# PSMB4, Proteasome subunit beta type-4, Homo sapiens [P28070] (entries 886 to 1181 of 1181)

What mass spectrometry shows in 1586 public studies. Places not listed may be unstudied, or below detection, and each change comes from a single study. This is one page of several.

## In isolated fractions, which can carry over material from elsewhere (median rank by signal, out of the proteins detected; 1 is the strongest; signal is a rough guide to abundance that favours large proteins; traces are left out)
cingulate gyrus, sarkosyl-insoluble fraction; no. 70 of 1100 (1 study)
Brodmann area 39 cortex, sarkosyl-insoluble fraction; no. 89 of 1200 (1 study)
OMM2.5 cells, extracellular vesicles; no. 110 of 1600 (1 study)
HEK293F cells, cytosol; no. 150 of 2900 (1 study)
IMR-90 cells, soluble fraction; no. 250 of 7100 (1 study)
SW480 cells, culture medium; no. 180 of 3700 (2 studies, 170 to 200)
red blood cells, membrane vesicles; no. 65 of 410 (1 study)
HEK293F cells, cytoplasm; no. 250 of 5700 (1 study)
MHCC97L cells, culture medium; no. 110 of 1100 (1 study)
AC16 cells, extracellular vesicles; no. 150 of 2000 (1 study)
LS1034 cells, culture medium; no. 260 of 5700 (1 study)
MDA-MB-231 cells, cytosol; no. 230 of 4200 (1 study)
blood, depleted of abundant proteins; no. 120 of 1100 (1 study)
ASC52telo cells, extracellular vesicles; no. 220 of 3700 (1 study)
red blood cells, membranes; no. 100 of 770 (2 studies, 65 to 140)
melanoma cells, 40S ribosomal subunits; no. 82 of 460 (1 study)
RL95-2 cells, extracellular vesicles; no. 150 of 1400 (1 study)
16HBE14o- cells, extracellular vesicles; no. 120 of 830 (1 study)
iPSC-derived cardiomyocytes, culture medium; no. 160 of 1500 (1 study)
apoptotic bodies, extracellular vesicles; no. 200 of 2200 (1 study)
HEK293T cells, extracellular vesicles; no. 190 of 2100 (2 studies)
BLaER1 cells, chromatin; no. 290 of 4800 (1 study)
spinal microtissues, culture medium; no. 120 of 830 (1 study)
H1299 cells, nuclear inclusions; no. 250 of 3300 (1 study)
BEAS-2B cells, cytoplasm; no. 270 of 3800 (1 study)
frontal cortex, sarkosyl-insoluble fraction; no. 200 of 2100 (1 study)
COLO 205 cells, culture medium; no. 220 of 2200 (1 study)
AGS cells, extracellular vesicles (Homo sapiens with Helicobacter pylori); no. 190 of 1600 (1 study)
HPDE H6c7 cells, culture medium; no. 110 of 510 (1 study)
NGP cells, plasma membrane; no. 370 of 5500 (1 study)
saliva, extracellular vesicles; no. 130 of 660 (1 study)
PC-3 cells, extracellular vesicles; no. 310 of 3600 (1 study)
myotubes, culture medium; no. 260 of 2500 (1 study)
breast fibroblasts, extracellular vesicles; no. 180 of 1100 (1 study)
BxPC-3 cells, culture medium; no. 290 of 2600 (1 study)
THP-1 cells, culture medium; no. 250 of 2000 (1 study)
A549 cells, culture medium; no. 310 of 2900 (2 studies, 290 to 330)
lung cancer cell lines, culture medium; no. 370 of 4100 (1 study)
DiFi cells, extracellular nanoparticles; no. 210 of 1300 (1 study)
RKO cells, culture medium; no. 280 of 2200 (1 study)
AGS cells, extracellular vesicles; no. 220 of 1400 (1 study)
MT-2 cells, culture medium (Homo sapiens with human T-lymphotropic virus 1); no. 170 of 830 (1 study)
PLB-985 cells, extracellular vesicles; no. 240 of 1500 (1 study)
umbilical vein endothelial cells, mitochondria (Homo sapiens with Acinetobacter baumannii); no. 320 of 2600 (1 study)
vascular smooth muscle cells, extracellular vesicles; no. 390 of 3900 (1 study)
pancreatic ductal adenocarcinoma cells, secretome; no. 350 of 3100 (1 study)
hippocampus, lysis buffer extract; no. 420 of 4300 (1 study)
HEK293 cells, culture medium; no. 320 of 2500 (1 study)
PLB-985 cells, extracellular vesicles (Homo sapiens with Aspergillus fumigatus); no. 250 of 1500 (1 study)
HUVEC, culture medium; no. 360 of 3100 (1 study)
monocyte-derived macrophages, culture medium; no. 200 of 930 (1 study)
HCT116 cells, culture medium; no. 330 of 2400 (2 studies, 250 to 410)
neuroblastoma xenograft, plasma membrane; no. 440 of 4300 (1 study)
glioblastoma cells, culture medium; no. 320 of 2300 (2 studies, 230 to 420)
MDA-MB-231 cells, sheddome supernatant; no. 310 of 2100 (1 study)
THP-1 macrophages, culture medium; no. 230 of 1100 (2 studies, 200 to 250)
3D bone model, culture medium; no. 330 of 2300 (1 study)
colorectal cancer cell lines, culture medium; no. 460 of 4100 (1 study)
foreskin fibroblasts, nucleus; no. 480 of 4500 (1 study)
HT-29 cells, culture medium; no. 340 of 2200 (1 study)
HEK293T cells, microsomes; no. 580 of 6400 (1 study)
1411H cells, culture medium; no. 230 of 990 (1 study)
brain microvascular endothelial cells, extracellular vesicles (Homo sapiens with Escherichia coli); no. 260 of 1200 (1 study)
neuroblastoma tumoroids, culture medium; no. 270 of 1200 (1 study)
JEG-3 cells, extracellular vesicles (Homo sapiens with Zika virus); no. 320 of 1600 (1 study)
MDA-MB-231 cells, extracellular vesicles; no. 340 of 1800 (4 studies, 170 to 510)
endometrial tumor, extracellular vesicles; no. 240 of 900 (1 study)
MIA PaCa-2 cells, culture medium; no. 410 of 2500 (3 studies, 120 to 440)
HEK293F cells, nucleus; no. 590 of 5100 (1 study)
HEK293T cells, gel filtration complex fractions; no. 330 of 1500 (1 study)
retina, lysis buffer extract; no. 560 of 4400 (1 study)
pancreatic cancer cell lines, culture medium; no. 460 of 2900 (2 studies, 400 to 520)
HepG2 cells, culture medium; no. 290 of 1100 (1 study)
U2OS cells, mitochondria-enriched membranes; no. 540 of 3900 (1 study)
cancer-associated fibroblasts, culture medium; no. 550 of 4100 (1 study)
adipocytes, mitochondria; no. 390 of 2000 (1 study)
keratinocytes, culture medium; no. 350 of 1600 (1 study)
Jurkat cells, extracellular vesicles; no. 490 of 3100 (2 studies, 170 to 800)
foreskin fibroblasts, cytoplasm; no. 680 of 5900 (1 study)
cerebral organoids, extracellular vesicles; no. 320 of 1300 (1 study)
LoVo cells, culture medium; no. 420 of 2100 (1 study)
middle frontal gyrus, membranes; no. 380 of 1700 (1 study)
umbilical vein endothelial cells, mitochondria; no. 500 of 2900 (1 study)
brain microvascular endothelial cells, culture medium; no. 380 of 1700 (1 study)
HNSCC cell lines, culture medium; no. 500 of 3000 (1 study)
brain microvascular endothelial cells, extracellular vesicles; no. 360 of 1500 (2 studies, 300 to 420)
MDA-MB-468 cells, culture medium; no. 460 of 2400 (1 study)
dental pulp stem cells, culture medium; no. 450 of 2300 (1 study)
colorectal cancer organoids, culture medium; no. 570 of 3700 (1 study)
PANC-1 cells, culture medium; no. 380 of 1600 (3 studies, 230 to 470)
Caco-2 cells, culture medium; no. 440 of 2100 (2 studies, 350 to 520)
ascites, extracellular vesicles; no. 470 of 2400 (2 studies, 210 to 730)
MCF-7 cells, extracellular vesicles; no. 440 of 2000 (2 studies, 410 to 480)
blood serum, depleted of abundant proteins; no. 350 of 1200 (1 study)
Man-13 embryonic stem cells, culture medium; no. 480 of 2300 (1 study)
hippocampus, RIPA buffer extract; no. 650 of 4200 (1 study)
kidney organoids, cellular fraction; no. 650 of 4100 (1 study)
HEK293 cells, cytosol; no. 600 of 3500 (1 study)
induced pluripotent stem cells, culture medium; no. 400 of 1600 (1 study)
brain, extracellular vesicles; no. 500 of 2400 (2 studies, 370 to 630)
pancreatic stellate cells, culture medium; no. 470 of 2100 (1 study)
JEG-3 cells, extracellular vesicles; no. 420 of 1600 (1 study)
neutrophils, cytosol; no. 410 of 1500 (1 study)
NLF cells, plasma membrane; no. 700 of 4300 (1 study)
stem cells from human exfoliated deciduous teeth, culture medium; no. 490 of 2100 (1 study)
MIA PaCa-2 cells, membranes; no. 520 of 2300 (1 study)
MCF10A cells, extracellular vesicles; no. 500 of 2100 (1 study)
IMR-5 cells, plasma membrane; no. 740 of 4500 (1 study)
HEK293 cells, soluble fraction; no. 720 of 4300 (1 study)
skin, amyloid fibril extract; no. 470 of 1900 (1 study)
liver, microsomes; no. 680 of 3800 (1 study)
MDA-MB-231 cells, culture medium; no. 530 of 2300 (2 studies, 280 to 790)
breast cancer cell lines, culture medium; no. 420 of 1500 (1 study)
MDA-MB-231 cells, nucleus; no. 760 of 4600 (1 study)
HEK293F cells, sucrose cushion pellet; no. 510 of 2000 (1 study)
16HBE14o- cells, microvesicles (Homo sapiens with Mycobacteroides abscessus); no. 760 of 4500 (1 study)
blood plasma, depleted of abundant proteins; no. 520 of 2000 (2 studies, 260 to 780)
A549 cells, late endosomes (Homo sapiens with Influenza A virus); no. 1000 of 7200 (1 study)
lung, extracellular vesicles; no. 510 of 1800 (1 study)
white matter, extracellular vesicles; no. 720 of 3500 (1 study)
C-33 A cells, cytoplasm; no. 580 of 2300 (1 study)
SUIT-2 cells, culture medium; no. 530 of 1900 (1 study)
fibroblasts, mitochondria-enriched membranes; no. 700 of 3100 (1 study)
BEAS-2B cells, nucleus; no. 760 of 3600 (1 study)
fetal cortex cerebroids, cellular CHAPS-soluble fraction; no. 660 of 2700 (1 study)
iPSC-derived astrocytes, extracellular vesicles; no. 780 of 3600 (1 study)
NBL-S cells, plasma membrane; no. 900 of 4800 (1 study)
SH-SY5Y cells, plasma membrane; no. 880 of 4600 (1 study)
HCT116 cells, cytoplasm; no. 740 of 3200 (1 study)
lung, soluble fraction; no. 630 of 2300 (1 study)
HPDE cells, culture medium; no. 590 of 2000 (1 study)
HT-29 cells, extracellular vesicles; no. 640 of 2300 (1 study)
KG-1a cells, SMA-resistant membranes; no. 690 of 2700 (1 study)
SiHa cells, cytoplasm; no. 630 of 2200 (1 study)
engineered vascular tissue, soluble extract; no. 1200 of 8100 (1 study)
retina, RIPA buffer extract; no. 940 of 4600 (1 study)
MEG-01 cells, secretome; no. 670 of 2300 (1 study)
virions (Human betaherpesvirus 5 with Homo sapiens); no. 730 of 2800 (1 study)
U2OS cells, nucleus; no. 870 of 3100 (1 study)
U2OS cells, microtubule-enriched residue; no. 850 of 2800 (1 study)
kidney organoids, extracellular matrix; no. 960 of 3500 (1 study)
HCT116 cells, nucleus; no. 960 of 3500 (1 study)
induced pluripotent stem cells, mitochondria-enriched membranes; no. 930 of 3300 (1 study)
U2OS cells, mitochondrial membranes; no. 1000 of 3600 (1 study)
angular gyrus, sarkosyl-insoluble fraction; no. 1500 of 7500 (1 study)
iPSC-derived astrocytes, extracellular vesicles (Homo sapiens with JC polyomavirus); no. 1000 of 3600 (1 study)
HCT116 cells, membranes; no. 1100 of 3800 (1 study)
NB-EBC1 cells, plasma membrane; no. 1200 of 5000 (1 study)
MDA-MB-231 cells, membranes; no. 1100 of 4300 (1 study)
fibroblasts, cytosol (Homo sapiens with Murine respirovirus); no. 1400 of 5900 (1 study)
HBEC34-KT cells, culture medium; no. 1300 of 5000 (1 study)
nasal epithelial cells, mucus; no. 1200 of 4000 (1 study)
bronchial epithelial cells, mucus; no. 1200 of 4000 (1 study)
fibroblasts, cytosol; no. 1500 of 6100 (1 study)
SK-N-AS cells, plasma membrane; no. 1300 of 4400 (1 study)
A549 cells, early endosomes (Homo sapiens with Influenza A virus); no. 1800 of 7400 (1 study)

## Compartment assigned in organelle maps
proteasome; U2OS cells, Flp-In 293 cells, HEK293 cells, iPSC-CMs, CFBE41o- cells, A549 cells

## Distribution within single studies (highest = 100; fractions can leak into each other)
induced pluripotent stem cells 100, RKO cells 82, HT-29 cells 50
U-937 cells 100, KG-1a cells 99, SIG-M5 cells 90, Mono-Mac-6 cells 89, down to SKM-1 cells 39
fractions of trophectoderm stem cells: extracellular vesicles 100, whole 89, nanovesicles 33
Panc 10.05 cells 100, HPAC cells 95, AsPC-1 cells 93, MIA PaCa-2 cells 65, down to SW1990 cells 53
GIN31 cells 100, GIN8 cells 71, astrocytes 43, GIN28 cells 40
GIN28 cells membranes 100, GIN8 cells membranes 64, astrocytes membranes 51, GIN31 cells membranes 44
fractions of neural stem cells: cytosol 100, whole 83, nucleus 21
fractions of DiFi cells: heavy extracellular vesicles 100, non-vesicular fraction 58, extracellular vesicles 2
fractions of HEK293T cells: microsomes 100, whole 53, REEP5-positive ER membrane vesicles 34
fractions of MDA-MB-231 cells: large extracellular vesicles 100, blebbisomes 74, motile vesicles 60, small extracellular vesicles 32

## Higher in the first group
PeS-9 (4 µM, 48 h) vs DMSO vehicle, in human 22Rv1 prostate cancer cells: 2.5x (n=3)
actinomycin D + nutlin-3a vs untreated, in human A549 lung carcinoma cells (lysate): 2.5x (n=3)
term vs second trimester gestation, in extracellular vesicles isolated from human amniotic fluid: 2.3x (n=6)
COVID-19 patients vs healthy controls, in high-abundance-protein-depleted serum from adult humans: 1.3x (n=7)
SARS-CoV-2 infection (24 h) vs mock, in human Calu-3 cells: 1.5x (n=3)
day 43 vs day 0 of differentiation, in human cerebral organoids derived from stem cells: 1.3x (n=4)
day 70 vs day 0 of differentiation, in human cerebral organoids derived from stem cells: 1.6x (n=4)
day 120 vs day 0 of differentiation, in human cerebral organoids derived from stem cells: 1.5x (n=4)
subarachnoid hemorrhage vs control, in cerebrospinal fluid from human patients: 1.9x (n=4)
interferon gamma (600 ng/ml, 48 h) vs DMSO vehicle control, in colorectal cancer patient-derived organoid cells expanded in culture: 1.4x (n=3)
heat shock vs control, in crude chromatin fraction of human HEK293 cells: 4.6x (n=3)
heat shock followed by recovery vs control, in crude chromatin fraction of human HEK293 cells: 4.3x (n=3)
MG132 vs untreated, in wild type, in mitochondria isolated from human HEK293 cells: 1.9x (n=3)
MG132 vs DMSO in cysteine-free medium, in human HEK293T cells: 1.9x (n=4)
IFNγ plus LPS vs IL-4 (48 h), in macrophages differentiated from human induced pluripotent stem cells: 1.5x (n=3)
ATP6V1E1 knockdown vs non-targeting control, in lysosomes isolated by Lyso-IP from human K562 CRISPRi cells (total lysosomal extract): 1.4x (n=3)
severe alcohol-related hepatitis vs healthy liver, in RIPA-insoluble protein fraction of human liver tissue: 1.7x (n=11)
palbociclib (7 days) vs DMSO, in serum-free culture medium of human MDA-MB-231 breast cancer cells: 1.3x (n=3)
formalin-fixed paraffin-embedded vs fresh frozen preservation, in WHO grade I meningioma tumour tissue from patients: 3.2x (n=8)
E14 (1 µM, 18 h) vs DMSO, in human MM.1S multiple myeloma cells: 1.5x (n=4)
100 nM crenolanib vs DMSO control, in extracellular vesicles secreted by human MOLM-14 acute myeloid leukemia cells: 1.4x (n=3)
10 nM crenolanib plus 50 nM HPI-1 vs DMSO control, in extracellular vesicles secreted by human MOLM-14 acute myeloid leukemia cells: 1.4x (n=3)
BCL2 inhibitor (72 h) vs DMSO, in human high-grade serous ovarian cancer cells: 1.8x (n=3)
formic acid vs water resuspension of the pellet, in proteinase K-resistant amyloid-enriched pellet from human RT4 bladder cancer cells: quantified only in Formic acid (n=3)
differentiated vs undifferentiated, wild type, in human SH-SY5Y neuroblastoma cells: 1.7x (n=3)
abrocitinib 4 weeks vs before treatment, lesional skin, in skin tape strips from adults with moderate-to-severe atopic dermatitis, abrocitinib arm: 2.3x (n=11)
MVA infection with cytosine arabinoside (12 h) vs mock-infected (12 h), in PMA-differentiated human THP-1 macrophages: 1.3x (n=2)
reconditioning with whole blood vs decellularized, in tissue-engineered human veins: 1.5x (n=15)

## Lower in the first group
22Rv1 prostate cancer cells vs benign RWPE-1 cells, both in MEM, in human 22Rv1 prostate cancer cells vs human RWPE-1 benign prostate epithelial cells: 1.5x (n=3)
EBV infection (4 days) vs uninfected, in primary B cells isolated from human peripheral blood and cultured: 1.4x (n=3)
EBV infection (7 days) vs uninfected, in primary B cells isolated from human peripheral blood and cultured: 1.4x (n=3)
4 months after COVID-19 vs acute phase, in serum from human adults depleted of abundant proteins: 2.9x (n=16)
adipogenic differentiation (14 days) vs undifferentiated, in human bone marrow-derived mesenchymal stromal cells expanded in culture: 1.8x (n=5)
wild-type anastellin (30 µM, 24 h) vs untreated, in conditioned basal media from primary human coronary artery smooth muscle cells: 2x (n=3)
cortical organoids (BrainPhys medium) vs undifferentiated iPSCs, in 10-week cortical organoids differentiated from human induced pluripotent stem cells vs human induced pluripotent stem cells (UCLiOO017-A-1 line): 1.7x (n=3)
STM METTL3 inhibitor vs DMSO, in secreted proteins in conditioned medium of cultured human cells: 3.7x (n=4)
STM METTL3 inhibitor vs DMSO, in cultured human cells: 1.4x (n=4)
UVA irradiation (7 days) vs unirradiated, in primary normal human epidermal keratinocytes (NHEK) expanded in culture: 1.8x (n=3)
PFN1 overexpression vs empty vector, in human NCI-H1299 lung adenocarcinoma cells: 2.5x (n=3)
V8 protease (24 h) vs vehicle control, in culture medium of human HaCaT keratinocytes: 4.4x (n=5)
50 µM mitragynine (24 h) vs DMSO vehicle, in human HT-29 colorectal adenocarcinoma cells: 1.6x (n=5)
Ngn2-induced neurons (18 days) vs hiPSCs, in human hiPSC-derived Ngn2-induced neurons vs human hiPSCs: 3.4x (n=2)
day 5 vs day 0 of doxycycline-induced NGN3 differentiation, in human NGN3-inducible iPSC-derived neurons (NGN3m line) differentiated in culture: 1.7x (n=3)
day 11 of differentiation vs day 0 iPSCs, in human Ff-I01 iPSCs differentiated into hepatocyte-like cells in 2D culture: 1.5x (n=3)
day 13 of differentiation vs day 0 iPSCs, in human Ff-I01 iPSCs differentiated into hepatocyte-like cells in 2D culture: 1.7x (n=3)
day 17 of differentiation vs day 0 iPSCs, in human Ff-I01 iPSCs differentiated into hepatocyte-like cells in 2D culture: 2.1x (n=2)
day 21 of differentiation vs day 0 iPSCs, in human Ff-I01 iPSCs differentiated into hepatocyte-like cells in 2D culture: 1.4x (n=3)
MYLIP knockdown vs non-targeting control, in lysosomes isolated by Lyso-IP from human K562 CRISPRi cells (total lysosomal extract): 1.4x (n=3)
100 nM CG-428 (2 h) vs DMSO, in human KM-12 colorectal cancer cells: 1.8x (n=3)
fixed for 24 h (1) vs fresh, in single human MDA cells: 1.5x (n=19)
day 120 vs day 40 in hSYN1::dTomato+ neurons, in hSYN1::dTomato-positive cells FACS-sorted from telencephalic organoids grown from human H9 dual reporter stem cells: 1.4x (n=3)
blood frozen at -80 °C for 21 days vs fresh, ghosts, in hemoglobin-depleted erythrocyte ghosts from human donor blood: 38x (n=3)
blood frozen at -80 °C for 21 days vs fresh, ultracentrifuged vesicles, in erythrocyte membrane vesicles from human donor erythrocytes, purified by ultracentrifugation on a citrate cushion: 63x (n=3)
day 8 vs day 0 of neuronal induction, 3D culture, in human ReNcell neural stem cells differentiated into neurons: 1.3x (n=2)
day 18 vs day 0 of neuronal induction, 3D culture, in human ReNcell neural stem cells differentiated into neurons: 1.8x (n=2)
periodontitis vs periodontally healthy, in whole saliva of adults aged 55-64 years: 2.4x (n=15)
primary ciliary dyskinesia vs cystic fibrosis before therapy, in sputum of adults and adolescents: 1.6x (n=29)
Sertoli cell only syndrome vs obstructive azoospermia with normal spermatogenesis, in formalin-fixed paraffin-embedded testis biopsies from men with azoospermia: 1.9x (n=9)

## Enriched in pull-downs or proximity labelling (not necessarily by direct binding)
FLAG-AK2 pull-down vs empty vector pull-down, both SDA crosslinked in cells, in anti-FLAG pull-downs from human 293 cells transfected with FLAG-AK2 vs anti-FLAG pull-downs from human 293 cells transfected with empty vector: 2.9x (n=3)
Sid bait pull-down vs resin without bait, monensin-treated cells, in Sid-bait resin pull-downs from human cultured cells: quantified only in monensin, Sid (n=3)
Ub-ADPr probe pull-down vs Ub75 control probe, without H2O2, in streptavidin pull-downs of biotinylated ubiquitin probes from human cell lysate: quantified only in Ub-ADPr no H2O2 (n=3)
TXNDC15-GFP pull-down vs control IP, in GFP pull-downs from human cultured epithelial cells: quantified only in TXNDC15-GFP IP (n=2)
PSMB4-tagged pull-down vs untagged wild-type control, not crosslinked, in streptavidin pull-downs from human HCT116 cells: 1300x (n=3)
RPN11-tag pull-down vs untagged wild-type control, both crosslinked, in streptavidin pull-downs from human HCT116 cells: 390x (n=2)
RPN11-biotin pull-down vs untagged wild-type control, not crosslinked, in streptavidin pull-downs from human HCT116 cells: 680x (n=2)
RPN1-biotin pull-down vs untagged wild-type control, not cross-linked, in streptavidin pull-downs from human HCT116 cells: 1400x (n=2)
biotin-tagged PSMB4 pull-down vs untagged wild-type control, both crosslinked, in streptavidin pull-downs from in situ SDA-photo-crosslinked human HCT116 cells: 190x (n=3)
PP1alpha pull-down vs GFP alone, in Strep-Tactin pull-downs from human HEK293 Flp-In T-REx cells stably expressing Strep-HA tagged bait proteins: 2.2x (n=3)
ubiquitin bait vs empty beads, in affinity enrichments from human HEK293 cell extracts: 13x (n=3)
pS65-ubiquitin bait vs empty beads, in affinity enrichments from human HEK293 cell extracts: 4.1x (n=3)
non-hydrolyzable pS65-ubiquitin bait vs empty beads, in affinity enrichments from human HEK293 cell extracts: 6.7x (n=3)
PSMA4-miniTurbo pull-down vs miniTurbo-only control pull-down, both untreated, in streptavidin pull-downs of biotinylated proteins from human HEK293 (Flp-In T-REx) cells expressing PSMA4-miniTurbo vs streptavidin pull-downs of biotinylated proteins from human HEK293 (Flp-In T-REx) cells expressing miniTurbo alone: 13x (n=4)
alkyne probe ABP816 pull-down vs DMSO, in streptavidin pull-downs of probe-labelled HEK293 cell lysate: quantified only in Probe ABP816 (n=3)
alkyne probe ABP865 pull-down vs DMSO, in streptavidin pull-downs of probe-labelled HEK293 cell lysate: quantified only in Probe ABP865 (n=3)
anti-CCT3 IP vs mock IgG IP, cytoplasmic fraction, in pull-downs from the cytoplasmic fraction of DSP-crosslinked human HEK293-F cells: 3.7x (n=4)
mature ISG15 bait vs eDHFR bait, both with interferon-α for 24 h, in anti-FLAG Virotrap particle pull-downs from human HEK293T cells: 6.8x (n=4)
non-conjugatable ISG15 bait vs eDHFR bait, both with interferon-α for 24 h, in anti-FLAG Virotrap particle pull-downs from human HEK293T cells: 6.5x (n=4)
ISG15 precursor bait vs eDHFR bait, both with interferon-α for 24 h, in anti-FLAG Virotrap particle pull-downs from human HEK293T cells: 4.9x (n=4)
ubiquitin pull-down vs empty beads, in Strep-Tactin pull-downs from human HEK293T cell lysate: 6.4x (n=3)
Strep-tagged ubiquitin pull-down vs empty beads, in Strep-Tactin pull-downs from human HEK293T whole cell extract: 26x (n=3)
GFP-TRIB2 pull-down vs GFP alone, in anti-GFP pull-downs from human HEK293T cells transiently expressing GFP-fusion proteins: quantified only in TRIB2 (n=3)
PSMA4-BirA* pull-down vs BirA* alone, in streptavidin pull-downs from human HEK293T (Flp-In T-REx 293) cells with tetracycline-induced expression of the biotin ligase BirA*, grown with biotin: 38x (n=4)
UBXN6 full-length pull-down vs eDHFR control, in Virotrap particle anti-FLAG pull-downs from human HEK293T cells: quantified only in UBXN6 full-length (n=3)
ZFAND1 full-length pull-down vs eDHFR control, in Virotrap particle anti-FLAG pull-downs from human HEK293T cells: quantified only in ZFAND1 full-length (n=3)
ZFAND1 N-terminal proteoform pull-down vs eDHFR control, in Virotrap particle anti-FLAG pull-downs from human HEK293T cells: quantified only in ZFAND1 proteoform (n=3)
FLAG-TRAF7 WD40 pull-down vs empty FLAG vector, with Tri1 1-128-Strep co-expressed, in anti-FLAG pull-downs from human HEK293T cells co-expressing Tri1 residues 1-128-Strep: quantified only in WD40 bait, Tri1 1-128 (n=3)
BBS4-GFP pull-down vs GFP alone, in anti-GFP pull-downs from human HEK293T cells transfected with GFP constructs: quantified only in BBS4 bait (n=4)
BBS6-GFP pull-down vs GFP alone, in anti-GFP pull-downs from human HEK293T cells transfected with GFP constructs: quantified only in BBS6 bait (n=4)
HBc-HA pull-down vs empty vector control pull-down, in anti-HA pull-downs from human HepG2-NTCP cells transfected with empty vector or HA-tagged hepatitis B virus core protein: 19x (n=3)
His-VHHp62 pull-down vs beads without VHHp62, in anti-His magnetic bead pull-downs from lysates of human Huh7 cells: 2.7x (n=3)
hydroxylamine-treated vs no-hydroxylamine control, oleic acid-treated cells, in acyl-biotin exchange pull-downs from human umbilical vein endothelial cells (HUVEC): quantified only in OA +HA (n=2)
probe-labelled vs no-probe control, in normal tumor-adjacent tissue, in normal tumor-adjacent lung tissue of non-small cell lung cancer patients: 2x (n=10)
1 µM XO44 probe vs no probe (DMSO only), in XO44 probe pull-downs from human MV4-11 cells: 4.9x (n=2)
endocytosed biotinylated capture vs control capture, hypoxia, in streptavidin pull-downs from patient-derived glioblastoma culture U3047MG: quantified only in Endocytosed hypoxia (n=3)
surface biotinylation pull-down vs non-biotinylated control, in KMT2A-rearranged B-cell precursor acute lymphoblastic leukemia patient-derived xenograft cells isolated from spleens of NSG mice: quantified only in Biotinylated (n=11)

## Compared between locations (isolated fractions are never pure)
late vs early endosomes, infected without amphotericin B, in Homo sapiens A549 cells: 2.1x higher (n=3)
density fraction 4 (endo-lysosomal-enriched EVs) vs fraction 1 (plasma membrane-enriched EVs), in extracellular vesicles isolated by density gradient from postmortem brain tissue of individuals with Alzheimer's disease: 1.8x lower (n=8)
density fraction 7 (mitochondria-enriched EVs) vs fraction 4 (endo-lysosomal-enriched EVs), in extracellular vesicles isolated by density gradient from postmortem brain tissue of individuals with Alzheimer's disease: 2x lower (n=8)
nucleus vs cytosol, resting cells, in Homo sapiens CD4+ T cells: 3.2x lower (n=3)
membrane/organelle fraction vs cytosol, resting cells, in Homo sapiens CD4+ T cells: 1.6x lower (n=3)
nucleus vs cytoplasm in mock-infected cells, in Homo sapiens cultured cells: 5.1x lower (n=4)
exomeres vs extracellular vesicle pellet, 2D culture, in conditioned medium of human DiFi colorectal cancer cells: 3.3x higher (n=3)
supermeres vs extracellular vesicle pellet, 2D culture, in conditioned medium of human DiFi colorectal cancer cells: quantified only in EV pellet 2D (n=3)
exomeres vs extracellular vesicle pellet, 3D culture, in conditioned medium of human DiFi colorectal cancer cells: 3x higher (n=3)
supermeres vs extracellular vesicle pellet, 3D culture, in conditioned medium of human DiFi colorectal cancer cells: 6.8x lower (n=3); this study has 2 more such comparisons
fibroblastic foci vs IPF alveoli, in laser-capture microdissected formalin-fixed lung tissue from humans: 3.2x lower (n=12)
nuclear vs cytoplasmic fraction, mock-infected, in Homo sapiens foreskin fibroblasts: 2x higher (n=3)
yellow vs red HAVOC partition, in FFPE IDH-wild-type glioblastoma tissue sections: 1.9x higher (n=3)
nuclear fraction vs cytoplasmic fraction, in Homo sapiens HEK293F cells: 2.1x lower (n=4)
microsomes vs cell lysate, in human HEK293T cells expressing cleavable epitope-tagged REEP5: 1.7x higher (n=3)
HT-29 cells vs iPSCs, in Homo sapiens: 1.9x lower (n=3)
neurites vs somata, wild-type ZNF804A, in Homo sapiens iPSC-derived cortical neurons: 1.7x higher (n=5)
KURAMOCHI vs CAOV3 cells, in Homo sapiens: 1.5x higher (n=6)
MCF-7 vs HEK293 cells, in Homo sapiens: 2x higher (n=3)
MoVes vs small EVs, in extracellular vesicles from human MDA-MB-231 breast cancer cells: 1.9x higher (n=3)
extracellular vesicle fraction vs soluble factor fraction, in serum-free conditioned medium of human MRC5 lung fibroblasts: 6.7x lower (n=5)
nucleus vs whole cell input, in human neural stem cells: 3.4x lower (n=4)
nucleus vs cytosol, in human neural stem cells: 4.4x lower (n=4)
hSYN1::dTomato+ neurons vs SOX2::EGFP+ progenitors at day 40, in Homo sapiens: 1.7x higher (n=3)
PC3 vs 22RV1 cells, both vehicle controls in full medium, in Homo sapiens: 2.1x higher (n=2)
skull vs pelvis, in Homo sapiens: 1.5x higher (n=15)
small extracellular vesicles vs cell lysate, in human SW480 colorectal cancer cells: 3.5x lower (n=3)
small membrane-bound remnants vs cell lysate, in human SW480 colorectal cancer cells: 2.4x lower (n=3)
large extracellular vesicles vs cell lysate, in human SW620 colorectal cancer cells: 4x lower (n=3)
small membrane-bound remnants vs cell lysate, in human SW620 colorectal cancer cells: 3.9x lower (n=3)

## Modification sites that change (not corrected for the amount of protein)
K201 acetylation (P28070): HDAC3 knockout with catalytically inactive HDAC3 vs wild type, in human HAP1 cells: 1.7x lower (n=3)
S26 phosphorylation (P28070): 10% serum (10 min) vs untreated, in human cardiac myocytes (HCM) in culture: 7.8x higher (n=4)
S26 phosphorylation (P28070): 10% serum (10 min) vs untreated, in human ML-1 cells: 13x higher (n=4)
S26 phosphorylation (P28070): USP7 inhibitor (4 h) vs untreated, in human retinal pigment epithelial cells: 1.4x higher (n=2)